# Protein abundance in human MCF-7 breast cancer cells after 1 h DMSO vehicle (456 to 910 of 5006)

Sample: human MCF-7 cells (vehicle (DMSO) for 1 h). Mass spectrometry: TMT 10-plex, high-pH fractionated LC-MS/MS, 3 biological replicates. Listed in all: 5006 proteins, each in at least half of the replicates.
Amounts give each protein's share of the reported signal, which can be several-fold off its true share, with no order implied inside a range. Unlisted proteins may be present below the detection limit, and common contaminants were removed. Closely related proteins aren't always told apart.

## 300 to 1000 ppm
symbol	protein_id	name
ABAT	P80404	4-aminobutyrate aminotransferase, mitochondrial
ABCE1	P61221	ATP-binding cassette sub-family E member 1
ACADVL	P49748	Very long-chain specific acyl-CoA dehydrogenase, mitochondrial
ADH5	P11766	Alcohol dehydrogenase class-3
ADK	P55263	Adenosine kinase
AIFM1	O95831	Apoptosis-inducing factor 1, mitochondrial
AIMP1	Q12904	Aminoacyl tRNA synthase complex-interacting multifunctional protein 1
AK2	P54819	Adenylate kinase 2, mitochondrial
ALDH7A1	P49419	Alpha-aminoadipic semialdehyde dehydrogenase
ALDH9A1	P49189	4-trimethylaminobutyraldehyde dehydrogenase
ANXA3	P12429	Annexin A3
ANXA6	P08133	Annexin A6
ANXA7	P20073	Annexin A7
AP1G1	O43747	AP-1 complex subunit gamma-1
AP2A1	O95782	AP-2 complex subunit alpha-1
AP2B1	P63010	AP-2 complex subunit beta
AP2M1	Q96CW1	AP-2 complex subunit mu
AP3B1	O00203	AP-3 complex subunit beta-1
APEX1	P27695	DNA repair nuclease/redox regulator APEX1
API5	Q9BZZ5	Apoptosis inhibitor 5
ARCN1	P48444	Coatomer subunit delta
ARHGAP1	Q07960	Rho GTPase-activating protein 1
ARMT1	Q9H993	Damage-control phosphatase ARMT1
ARPC2	O15144	Actin-related protein 2/3 complex subunit 2
ASS1	P00966	Argininosuccinate synthase
ATP5F1C	P36542	ATP synthase F(1) complex subunit gamma, mitochondrial
ATP5PD	O75947	ATP synthase peripheral stalk subunit d, mitochondrial
ATP5PO	P48047	ATP synthase peripheral stalk subunit OSCP, mitochondrial
ATXN2L	Q8WWM7	Ataxin-2-like protein
BASP1	P80723	Brain acid soluble protein 1
BCAP31	P51572	B-cell receptor-associated protein 31
BCLAF1	Q9NYF8	Bcl-2-associated transcription factor 1
CA2	P00918	Carbonic anhydrase 2
CALU	O43852	Calumenin
CAPZA1	P52907	F-actin-capping protein subunit alpha-1
CAPZA2	P47755	F-actin-capping protein subunit alpha-2
CAST	P20810	Calpastatin
CBX1	P83916	Chromobox protein homolog 1
CCAR2	Q8N163	Cell cycle and apoptosis regulator protein 2
CCDC6	Q16204	Coiled-coil domain-containing protein 6
CGN	Q9P2M7	Cingulin
CHMP4B	Q9H444	Charged multivesicular body protein 4b
CLIC4	Q9Y696	Chloride intracellular channel protein 4
CLINT1	Q14677	Clathrin interactor 1
CLIP1	P30622	CAP-Gly domain-containing linker protein 1
CLTB	P09497	Clathrin light chain B
CNDP2	Q96KP4	Cytosolic non-specific dipeptidase
CNOT1	A5YKK6	CCR4-NOT transcription complex subunit 1
COPS4	Q9BT78	COP9 signalosome complex subunit 4
CORO1B	Q9BR76	Coronin-1B
CORO1C	Q9ULV4	Coronin-1C
COX5A	P20674	Cytochrome c oxidase subunit 5A, mitochondrial
CSK	P41240	Tyrosine-protein kinase CSK
CSTB	P04080	Cystatin-B
DCTN2	Q13561	Dynactin subunit 2
DDX19A	Q9NUU7	ATP-dependent RNA helicase DDX19A
DDX21	Q9NR30	Nucleolar RNA helicase 2
DDX23	Q9BUQ8	Probable ATP-dependent RNA helicase DDX23
DDX42	Q86XP3	ATP-dependent RNA helicase DDX42
DDX6	P26196	Probable ATP-dependent RNA helicase DDX6
DEK	P35659	Protein DEK
DIAPH1	O60610	Protein diaphanous homolog 1
DLAT	P10515	Dihydrolipoyllysine-residue acetyltransferase component of pyruvate dehydrogenase complex, mitochondrial
DNAJA1	P31689	DnaJ homolog subfamily A member 1
DNAJA2	O60884	DnaJ homolog subfamily A member 2
DNAJB1	P25685	DnaJ homolog subfamily B member 1
DNM1L	O00429	Dynamin-1-like protein
DPYSL2	Q16555	Dihydropyrimidinase-related protein 2
ECH1	Q13011	Delta(3,5)-Delta(2,4)-dienoyl-CoA isomerase, mitochondrial
EDC4	Q6P2E9	Enhancer of mRNA-decapping protein 4
EIF2S2	P20042	Eukaryotic translation initiation factor 2 subunit 2
EIF2S3	P41091	Eukaryotic translation initiation factor 2 subunit 3
EIF3CL	B5ME19	Eukaryotic translation initiation factor 3 subunit C-like protein
EIF3H	O15372	Eukaryotic translation initiation factor 3 subunit H
EIF3I	Q13347	Eukaryotic translation initiation factor 3 subunit I
EIF4A3	P38919	Eukaryotic initiation factor 4A-III
EIF4G2	P78344	Eukaryotic translation initiation factor 4 gamma 2
EIF5B	O60841	Eukaryotic translation initiation factor 5B
ELOB	Q15370	Elongin-B
EPS15	P42566	Epidermal growth factor receptor substrate 15
ERP44	Q9BS26	Endoplasmic reticulum resident protein 44
ESYT1	Q9BSJ8	Extended synaptotagmin-1
EVPL	Q92817	Envoplakin
FAM120A	Q9NZB2	Constitutive coactivator of PPAR-gamma-like protein 1
FARSB	Q9NSD9	Phenylalanine--tRNA ligase beta subunit
FBL	P22087	rRNA 2'-O-methyltransferase fibrillarin
FEN1	P39748	Flap endonuclease 1
FH	P07954	Fumarate hydratase, mitochondrial
FUBP3	Q96I24	Far upstream element-binding protein 3
FUS	P35637	RNA-binding protein FUS
G3BP1	Q13283	Ras GTPase-activating protein-binding protein 1
GATD3	P0DPI2	Glutamine amidotransferase-like class 1 domain-containing protein 3, mitochondrial
GDI1	P31150	Rab GDP dissociation inhibitor alpha
GFM1	Q96RP9	Elongation factor G, mitochondrial
GFPT1	Q06210	Glutamine--fructose-6-phosphate aminotransferase [isomerizing] 1
GGCT	O75223	Gamma-glutamylcyclotransferase
GLG1	Q92896	Golgi apparatus protein 1
GLOD4	Q9HC38	Glyoxalase domain-containing protein 4
GLRX3	O76003	Glutaredoxin-3
GLUD1	P00367	Glutamate dehydrogenase 1, mitochondrial
GNB1	P62873	Guanine nucleotide-binding protein G(I)/G(S)/G(T) subunit beta-1
GOT1	P17174	Aspartate aminotransferase, cytoplasmic
GPD1L	Q8N335	Glycerol-3-phosphate dehydrogenase 1-like protein
GRPEL1	Q9HAV7	GrpE protein homolog 1, mitochondrial
GSR	P00390	Glutathione reductase, mitochondrial
GSS	P48637	Glutathione synthetase
GTPBP4	Q9BZE4	GTP-binding protein 4
HCFC1	P51610	Host cell factor 1
HGS	O14964	Hepatocyte growth factor-regulated tyrosine kinase substrate
HMGN1	P05114	Non-histone chromosomal protein HMG-14
HNRNPH3	P31942	Heterogeneous nuclear ribonucleoprotein H3
HNRNPUL1	Q9BUJ2	Heterogeneous nuclear ribonucleoprotein U-like protein 1
HSD17B4	P51659	Peroxisomal multifunctional enzyme type 2
HTATSF1	O43719	17S U2 SnRNP complex component HTATSF1
IARS1	P41252	Isoleucine--tRNA ligase, cytoplasmic
IDE	P14735	Insulin-degrading enzyme
IGF2R	P11717	Cation-independent mannose-6-phosphate receptor
IPO4	Q8TEX9	Importin-4
IPO7	O95373	Importin-7
ISOC1	Q96CN7	Isochorismatase domain-containing protein 1
ITGB1	P05556	Integrin beta-1
KHDRBS1	Q07666	KH domain-containing, RNA-binding, signal transduction-associated protein 1
KLC1	Q07866	Kinesin light chain 1
KPNA3	O00505	Importin subunit alpha-4
KPNA6	O60684	Importin subunit alpha-7
KYNU	Q16719	Kynureninase
LETM1	O95202	Mitochondrial proton/calcium exchanger protein
LONP1	P36776	Lon protease homolog, mitochondrial
LRRC59	Q96AG4	Leucine-rich repeat-containing protein 59
LSS	P48449	Lanosterol synthase
LTA4H	P09960	Leukotriene A-4 hydrolase
MACF1	Q9UPN3	Microtubule-actin cross-linking factor 1, isoforms 1/2/3/4/5
MAPRE1	Q15691	Microtubule-associated protein RP/EB family member 1
MARCKSL1	P49006	MARCKS-related protein
MARS1	P56192	Methionine--tRNA ligase, cytoplasmic
MAT2A	P31153	S-adenosylmethionine synthase isoform type-2
MCM5	P33992	DNA replication licensing factor MCM5
ME1	P48163	NADP-dependent malic enzyme
MSH2	P43246	DNA mismatch repair protein Msh2
MTPN	P58546	Myotrophin
MVP	Q14764	Major vault protein
MYO1C	O00159	Unconventional myosin-Ic
NACA	E9PAV3	Nascent polypeptide-associated complex subunit alpha, muscle-specific form
NANS	Q9NR45	N-acetylneuraminate-9-phosphate synthase
NAP1L1	P55209	Nucleosome assembly protein 1-like 1
NAPA	P54920	Alpha-soluble NSF attachment protein
NDUFS1	P28331	NADH-ubiquinone oxidoreductase 75 kDa subunit, mitochondrial
NIBAN2	Q96TA1	Protein Niban 2
NNT	Q13423	NAD(P) transhydrogenase, mitochondrial
NOP2	P46087	28S rRNA (cytosine(4447)-C(5))-methyltransferase
NPLOC4	Q8TAT6	Nuclear protein localization protein 4 homolog
NSUN2	Q08J23	RNA cytosine C(5)-methyltransferase NSUN2
NUDCD1	Q96RS6	NudC domain-containing protein 1
NUP93	Q8N1F7	Nuclear pore complex protein Nup93
OGDH	Q02218	2-oxoglutarate dehydrogenase complex component E1
OLA1	Q9NTK5	Obg-like ATPase 1
OPA1	O60313	Dynamin-like GTPase OPA1, mitochondrial
PABPC4	Q13310	Polyadenylate-binding protein 4
PABPN1	Q86U42	Polyadenylate-binding protein 2
PARP1	P09874	Poly [ADP-ribose] polymerase 1
PC	P11498	Pyruvate carboxylase, mitochondrial
PCK2	Q16822	Phosphoenolpyruvate carboxykinase [GTP], mitochondrial
PDAP1	Q13442	28 kDa heat- and acid-stable phosphoprotein
PDCD5	O14737	Programmed cell death protein 5
PDHB	P11177	Pyruvate dehydrogenase E1 component subunit beta, mitochondrial
PDLIM1	O00151	PDZ and LIM domain protein 1
PDXDC1	Q6P996	Pyridoxal-dependent decarboxylase domain-containing protein 1
PFDN6	O15212	Prefoldin subunit 6
PFKL	P17858	ATP-dependent 6-phosphofructokinase, liver type
PGM2	Q96G03	Phosphopentomutase
PITRM1	Q5JRX3	Presequence protease, mitochondrial
PLIN3	O60664	Perilipin-3
PLS1	Q14651	Plastin-1
PNN	Q9H307	Pinin
PNP	P00491	Purine nucleoside phosphorylase
PNPT1	Q8TCS8	Polyribonucleotide nucleotidyltransferase 1, mitochondrial
PPID	Q08752	Peptidyl-prolyl cis-trans isomerase D
PPP1R12A	O14974	Protein phosphatase 1 regulatory subunit 12A
PPP1R7	Q15435	Protein phosphatase 1 regulatory subunit 7
PREP	P48147	Prolyl endopeptidase
PRMT5	O14744	Protein arginine N-methyltransferase 5
PRPF40A	O75400	Pre-mRNA-processing factor 40 homolog A
PRPF6	O94906	Pre-mRNA-processing factor 6
PSMB1	P20618	Proteasome subunit beta type-1
PSMB4	P28070	Proteasome subunit beta type-4
PSMB5	P28074	Proteasome subunit beta type-5
PSMB7	Q99436	Proteasome subunit beta type-7
PSMC4	P43686	26S proteasome regulatory subunit 6B
PSMD12	O00232	26S proteasome non-ATPase regulatory subunit 12
PSMD3	O43242	26S proteasome non-ATPase regulatory subunit 3
PSME2	Q9UL46	Proteasome activator complex subunit 2
PSPC1	Q8WXF1	Paraspeckle component 1
PTMA	P06454	Prothymosin alpha
QARS1	P47897	Glutamine--tRNA ligase
RAB11B	Q15907	Ras-related protein Rab-11B
RAB14	P61106	Ras-related protein Rab-14
RAB6A	P20340	Ras-related protein Rab-6A
RABEP1	Q15276	Rab GTPase-binding effector protein 1
RAD50	Q92878	DNA repair protein RAD50
RALY	Q9UKM9	RNA-binding protein Raly
RANBP1	P43487	Ran-specific GTPase-activating protein
RBM14	Q96PK6	RNA-binding protein 14
RBM4B	Q9BQ04	RNA-binding protein 4B
RCC2	Q9P258	Protein RCC2
RNPEP	Q9H4A4	Aminopeptidase B
RPL13A	P40429	Large ribosomal subunit protein uL13
RPL18	Q07020	Large ribosomal subunit protein eL18
RPL18A	Q02543	Large ribosomal subunit protein eL20
RPL21	P46778	Large ribosomal subunit protein eL21
RPL26	P61254	Large ribosomal subunit protein uL24
RPL27	P61353	Large ribosomal subunit protein eL27
RPL30	P62888	Large ribosomal subunit protein eL30
RPL32	P62910	Large ribosomal subunit protein eL32
RPL34	P49207	Large ribosomal subunit protein eL34
RPL35A	P18077	Large ribosomal subunit protein eL33
RPL9	P32969	Large ribosomal subunit protein uL6
RPS10	P46783	Small ribosomal subunit protein eS10
RPS13	P62277	Small ribosomal subunit protein uS15
RPS14	P62263	Small ribosomal subunit protein uS11
RPS15	P62841	Small ribosomal subunit protein uS19
RPS15A	P62244	Small ribosomal subunit protein uS8
RPS17	P08708	Small ribosomal subunit protein eS17
RPS18	P62269	Small ribosomal subunit protein uS13
RPS21	P63220	Small ribosomal subunit protein eS21
RPS23	P62266	Small ribosomal subunit protein uS12
RPS24	P62847	Small ribosomal subunit protein eS24
RPS5	P46782	Small ribosomal subunit protein uS7
RPS6	P62753	Small ribosomal subunit protein eS6
RRM1	P23921	Ribonucleoside-diphosphate reductase large subunit
RTRAF	Q9Y224	RNA transcription, translation and transport factor protein
S100A10	P60903	Protein S100-A10
S100A13	Q99584	Protein S100-A13
SAFB2	Q14151	Scaffold attachment factor B2
SARS1	P49591	Serine--tRNA ligase, cytoplasmic
SART1	O43290	U4/U6.U5 tri-snRNP-associated protein 1
SDHA	P31040	Succinate dehydrogenase [ubiquinone] flavoprotein subunit, mitochondrial
SEC24C	P53992	Protein transport protein Sec24C
SEPTIN2	Q15019	Septin-2
SF3B1	O75533	Splicing factor 3B subunit 1
SH3BGRL	O75368	Adapter SH3BGRL
SH3GLB2	Q9NR46	Endophilin-B2
SHTN1	A0MZ66	Shootin-1
SMARCC2	Q8TAQ2	SWI/SNF complex subunit SMARCC2
SMC2	O95347	Structural maintenance of chromosomes protein 2
SMS	P52788	Spermine synthase
SNRPD2	P62316	Small nuclear ribonucleoprotein Sm D2
SNX2	O60749	Sorting nexin-2
SON	P18583	Protein SON
SP100	P23497	Nuclear autoantigen Sp-100
SPAG9	O60271	C-Jun-amino-terminal kinase-interacting protein 4
SRP54	P61011	Signal recognition particle subunit SRP54
SRRT	Q9BXP5	Serrate RNA effector molecule homolog
SRSF6	Q13247	Serine/arginine-rich splicing factor 6
STAU1	O95793	Double-stranded RNA-binding protein Staufen homolog 1
STOML2	Q9UJZ1	Stomatin-like protein 2, mitochondrial
STRAP	Q9Y3F4	Serine-threonine kinase receptor-associated protein
STRBP	Q96SI9	Spermatid perinuclear RNA-binding protein
SUB1	P53999	Activated RNA polymerase II transcriptional coactivator p15
SUGT1	Q9Y2Z0	Protein SGT1 homolog
SYAP1	Q96A49	Synapse-associated protein 1
TBCA	O75347	Tubulin-specific chaperone A
TOP1	P11387	DNA topoisomerase 1
TOP2B	Q02880	DNA topoisomerase 2-beta
TPD52	P55327	Tumor protein D52
TPD52L1	Q16890	Tumor protein D53
TRAP1	Q12931	Heat shock protein 75 kDa, mitochondrial
TRIM25	Q14258	E3 ubiquitin/ISG15 ligase TRIM25
TRIM33	Q9UPN9	E3 ubiquitin-protein ligase TRIM33
TRIP11	Q15643	Thyroid receptor-interacting protein 11
TUBB3	Q13509	Tubulin beta-3 chain
TUBB6	Q9BUF5	Tubulin beta-6 chain
TXNRD1	Q16881	Thioredoxin reductase 1, cytoplasmic
UBAP2L	Q14157	Ubiquitin-associated protein 2-like
UFL1	O94874	E3 UFM1-protein ligase 1
UGGT1	Q9NYU2	UDP-glucose:glycoprotein glucosyltransferase 1
UMPS	P11172	Uridine 5'-monophosphate synthase
USO1	O60763	General vesicular transport factor p115
USP10	Q14694	Ubiquitin carboxyl-terminal hydrolase 10
USP14	P54578	Ubiquitin carboxyl-terminal hydrolase 14
USP15	Q9Y4E8	Ubiquitin carboxyl-terminal hydrolase 15
USP9X	Q93008	Ubiquitin carboxyl-terminal hydrolase 9X
VARS1	P26640	Valine--tRNA ligase
VBP1	P61758	Prefoldin subunit 3
WARS1	P23381	Tryptophan--tRNA ligase, cytoplasmic
XRN2	Q9H0D6	5'-3' exoribonuclease 2

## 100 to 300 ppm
gene	accession	name
ACAD9	Q9H845	Complex I assembly factor ACAD9, mitochondrial
ACAT1	P24752	Acetyl-CoA acetyltransferase, mitochondrial
ACOT7	O00154	Cytosolic acyl coenzyme A thioester hydrolase
ACP1	P24666	Low molecular weight phosphotyrosine protein phosphatase
AKAP1	Q92667	A-kinase anchor protein 1, mitochondrial
AKR1C2	P52895	Aldo-keto reductase family 1 member C2
ALDH4A1	P30038	Delta-1-pyrroline-5-carboxylate dehydrogenase, mitochondrial
ALDH5A1	P51649	Succinate-semialdehyde dehydrogenase, mitochondrial
ANXA11	P50995	Annexin A11
APMAP	Q9HDC9	Adipocyte plasma membrane-associated protein
ARFIP1	P53367	Arfaptin-1
ARPC1B	O15143	Actin-related protein 2/3 complex subunit 1B
ARPC4	P59998	Actin-related protein 2/3 complex subunit 4
BTF3	P20290	Transcription factor BTF3
BZW2	Q9Y6E2	eIF5-mimic protein 1
CCAR1	Q8IX12	Cell division cycle and apoptosis regulator protein 1
CDK1	P06493	Cyclin-dependent kinase 1
CHCHD3	Q9NX63	MICOS complex subunit MIC19
CHD4	Q14839	Chromodomain-helicase-DNA-binding protein 4
CHMP4A	Q9BY43	Charged multivesicular body protein 4a
CKAP4	Q07065	Cytoskeleton-associated protein 4
CNPY2	Q9Y2B0	Protein canopy homolog 2
COPE	O14579	Coatomer subunit epsilon
COX5B	P10606	Cytochrome c oxidase subunit 5B, mitochondrial
CPSF6	Q16630	Cleavage and polyadenylation specificity factor subunit 6
CSTF2	P33240	Cleavage stimulation factor subunit 2
CTNND1	O60716	Catenin delta-1
CTPS1	P17812	CTP synthase 1
CUX1	P39880	Homeobox protein cut-like 1
DARS2	Q6PI48	Aspartate--tRNA ligase, mitochondrial
DBNL	Q9UJU6	Drebrin-like protein
DDX18	Q9NVP1	ATP-dependent RNA helicase DDX18
DECR1	Q16698	2,4-dienoyl-CoA reductase [(3E)-enoyl-CoA-producing], mitochondrial
DHX15	O43143	ATP-dependent RNA helicase DHX15
DNAJC8	O75937	DnaJ homolog subfamily C member 8
DNAJC9	Q8WXX5	DnaJ homolog subfamily C member 9
DYNC1I2	Q13409	Cytoplasmic dynein 1 intermediate chain 2
ECPAS	Q5VYK3	Proteasome adapter and scaffold protein ECM29
EIF3E	P60228	Eukaryotic translation initiation factor 3 subunit E
EIF3G	O75821	Eukaryotic translation initiation factor 3 subunit G
EIF3J	O75822	Eukaryotic translation initiation factor 3 subunit J
EIF4H	Q15056	Eukaryotic translation initiation factor 4H
ELAVL1	Q15717	ELAV-like protein 1
ELOC	Q15369	Elongin-C
ESD	P10768	S-formylglutathione hydrolase
FDPS	P14324	Farnesyl pyrophosphate synthase
FIS1	Q9Y3D6	Mitochondrial fission 1 protein
FKBP3	Q00688	Peptidyl-prolyl cis-trans isomerase FKBP3
FLII	Q13045	Protein flightless-1 homolog
GEMIN5	Q8TEQ6	Gem-associated protein 5
GLA	P06280	Alpha-galactosidase A
GNS	P15586	N-acetylglucosamine-6-sulfatase
GOLGA3	Q08378	Golgin subfamily A member 3
GRB2	P62993	Growth factor receptor-bound protein 2
H1-10	Q92522	Histone H1.10
HADH	Q16836	Hydroxyacyl-coenzyme A dehydrogenase, mitochondrial
HEATR6	Q6AI08	HEAT repeat-containing protein 6
HINT1	P49773	Adenosine 5'-monophosphoramidase HINT1
HMGCS1	Q01581	Hydroxymethylglutaryl-CoA synthase, cytoplasmic
HNRNPA0	Q13151	Heterogeneous nuclear ribonucleoprotein A0
HNRNPH2	P55795	Heterogeneous nuclear ribonucleoprotein H2
IARS2	Q9NSE4	Isoleucine--tRNA ligase, mitochondrial
INF2	Q27J81	Inverted formin-2
IST1	P53990	IST1 homolog
JPT2	Q9H910	Jupiter microtubule associated homolog 2
LARS1	Q9P2J5	Leucine--tRNA ligase, cytoplasmic
LASP1	Q14847	LIM and SH3 domain protein 1
LGALS1	P09382	Galectin-1
LIG1	P18858	DNA ligase 1
LLGL2	Q6P1M3	LLGL scribble cell polarity complex component 2
LRRC47	Q8N1G4	Leucine-rich repeat-containing protein 47
MAGED2	Q9UNF1	Melanoma-associated antigen D2
MCCC2	Q9HCC0	Methylcrotonoyl-CoA carboxylase beta chain, mitochondrial
MESD	Q14696	LRP chaperone MESD
MTA2	O94776	Metastasis-associated protein MTA2
MYBBP1A	Q9BQG0	Myb-binding protein 1A
MYL12B	O14950	Myosin regulatory light chain 12B
MYO5A	Q9Y4I1	Unconventional myosin-Va
NAP1L4	Q99733	Nucleosome assembly protein 1-like 4
NAT10	Q9H0A0	RNA cytidine acetyltransferase
NCAPH	Q15003	Condensin complex subunit 2
NDUFV1	P49821	NADH dehydrogenase [ubiquinone] flavoprotein 1, mitochondrial
NLN	Q9BYT8	Neurolysin, mitochondrial
NOMO2	Q5JPE7	BOS complex subunit NOMO2
NRAS	P01111	GTPase NRas
NUCB1	Q02818	Nucleobindin-1
NUP205	Q92621	Nuclear pore complex protein Nup205
NUP214	P35658	Nuclear pore complex protein Nup214
OGA	O60502	Protein O-GlcNAcase
OTUB1	Q96FW1	Ubiquitin thioesterase OTUB1
P4HA1	P13674	Prolyl 4-hydroxylase subunit alpha-1
PAPSS2	O95340	Bifunctional 3'-phosphoadenosine 5'-phosphosulfate synthase 2
PCMT1	P22061	Protein-L-isoaspartate(D-aspartate) O-methyltransferase
PFN2	P35080	Profilin-2
PGLS	O95336	6-phosphogluconolactonase
PHGDH	O43175	D-3-phosphoglycerate dehydrogenase
PLAA	Q9Y263	Phospholipase A-2-activating protein
POLR2A	P24928	DNA-directed RNA polymerase II subunit RPB1
PPIF	P30405	Peptidyl-prolyl cis-trans isomerase F, mitochondrial
PRKAR1A	P10644	cAMP-dependent protein kinase type I-alpha regulatory subunit
PRKAR2A	P13861	cAMP-dependent protein kinase type II-alpha regulatory subunit
PRP4K	Q13523	Serine/threonine-protein kinase PRP4 homolog
PSMA2	P25787	Proteasome subunit alpha type-2
PSMB2	P49721	Proteasome subunit beta type-2
PSMD4	P55036	26S proteasome non-ATPase regulatory subunit 4
PTPN1	P18031	Tyrosine-protein phosphatase non-receptor type 1
RAB10	P61026	Ras-related protein Rab-10
RAB2A	P61019	Ras-related protein Rab-2A
RAB5C	P51148	Ras-related protein Rab-5C
RABGAP1	Q9Y3P9	Rab GTPase-activating protein 1
RAD23A	P54725	UV excision repair protein RAD23 homolog A
RAP1B	P61224	Ras-related protein Rap-1b
RBM25	P49756	RNA-binding protein 25
RCOR1	Q9UKL0	REST corepressor 1
RMDN1	Q96DB5	Regulator of microtubule dynamics protein 1
RNF40	O75150	E3 ubiquitin-protein ligase BRE1B
RPA1	P27694	Replication protein A 70 kDa DNA-binding subunit
RPL11	P62913	Large ribosomal subunit protein uL5
RPL14	P50914	Large ribosomal subunit protein eL14
RPL27A	P46776	Large ribosomal subunit protein uL15
RPL28	P46779	Large ribosomal subunit protein eL28
RPL36	Q9Y3U8	Large ribosomal subunit protein eL36
RPL38	P63173	Large ribosomal subunit protein eL38
RPL8	P62917	Large ribosomal subunit protein uL2
RPRD2	Q5VT52	Regulation of nuclear pre-mRNA domain-containing protein 2
RPS25	P62851	Small ribosomal subunit protein eS25
RPS27	P42677	Small ribosomal subunit protein eS27
SAP18	O00422	Histone deacetylase complex subunit SAP18
SAR1A	Q9NR31	Small COPII coat GTPase SAR1A
SART3	Q15020	Spliceosome associated factor 3, U4/U6 recycling protein
SCARB2	Q14108	Lysosome membrane protein 2
SCRN1	Q12765	Secernin-1
SELENBP1	Q13228	Methanethiol oxidase
SEPTIN7	Q16181	Septin-7
SF3A3	Q12874	Splicing factor 3A subunit 3
SH3GL1	Q99961	Endophilin-A2
SHMT1	P34896	Serine hydroxymethyltransferase, cytosolic
SLK	Q9H2G2	STE20-like serine/threonine-protein kinase
SMARCA5	O60264	SWI/SNF-related matrix-associated actin-dependent regulator of chromatin subfamily A member 5
SMC4	Q9NTJ3	Structural maintenance of chromosomes protein 4
SNRPA1	P09661	U2 small nuclear ribonucleoprotein A'
SNX1	Q13596	Sorting nexin-1
SNX5	Q9Y5X3	Sorting nexin-5
SNX6	Q9UNH7	Sorting nexin-6
SPR	P35270	Sepiapterin reductase
SRM	P19623	Spermidine synthase
SRSF7	Q16629	Serine/arginine-rich splicing factor 7
SRSF9	Q13242	Serine/arginine-rich splicing factor 9
SSBP1	Q04837	Single-stranded DNA-binding protein, mitochondrial
STK24	Q9Y6E0	Serine/threonine-protein kinase 24
STUB1	Q9UNE7	E3 ubiquitin-protein ligase CHIP
SUCLA2	Q9P2R7	Succinate--CoA ligase [ADP-forming] subunit beta, mitochondrial
SYNE2	Q8WXH0	Nesprin-2
SYTL2	Q9HCH5	Synaptotagmin-like protein 2
TCERG1	O14776	Transcription elongation regulator 1
TFG	Q92734	Protein TFG
TJP1	Q07157	Tight junction protein 1
TKFC	Q3LXA3	Triokinase/FMN cyclase
TMED10	P49755	Transmembrane emp24 domain-containing protein 10
TP53BP1	Q12888	TP53-binding protein 1
TRA2B	P62995	Transformer-2 protein homolog beta
UBE2I	P63279	SUMO-conjugating enzyme UBC9
UBE4A	Q14139	Ubiquitin conjugation factor E4 A
UBQLN1	Q9UMX0	Ubiquilin-1
UBTF	P17480	Nucleolar transcription factor 1
UQCRFS1	P47985	Cytochrome b-c1 complex subunit Rieske, mitochondrial
VAPB	O95292	Vesicle-associated membrane protein-associated protein B/C
WDHD1	O75717	WD repeat and HMG-box DNA-binding protein 1
XPO5	Q9HAV4	Exportin-5
YBX3	P16989	Y-box-binding protein 3